## rarA (Replication-associated recombination protein A), Bacillus subtilis [O34528]

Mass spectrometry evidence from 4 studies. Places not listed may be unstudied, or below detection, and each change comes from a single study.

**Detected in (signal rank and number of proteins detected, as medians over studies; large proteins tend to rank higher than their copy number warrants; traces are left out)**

  cultured cells  no. 1200 of 1900 (2 studies, 990 to 1400)
  pellicle biofilm  no. 1400 of 2500 (1 study)

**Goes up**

  3% ethanol (60 min) vs untreated — Bacillus subtilis PY79 wild-type cells — 2.3-fold (n=3)
  3% ethanol (60 min) vs untreated, in stressosome deletion strain — Bacillus subtilis PY79 cells with clean deletion of rsbRA-rsbS and all other stressosome components — 2.9-fold (n=3)
  3% ethanol (60 min) vs untreated, in rsbRA/rsbS stop-codon strain — Bacillus subtilis PY79 cells with stop codons in rsbRA and rsbS and deletion of other stressosome components — 2.4-fold (n=3)
  20 h vs 8 h of biofilm growth — pellicle biofilm of Bacillus subtilis NCIB 3610 — 1.7-fold (n=3)
  32 h vs 8 h of biofilm growth — pellicle biofilm of Bacillus subtilis NCIB 3610 — 1.8-fold (n=3)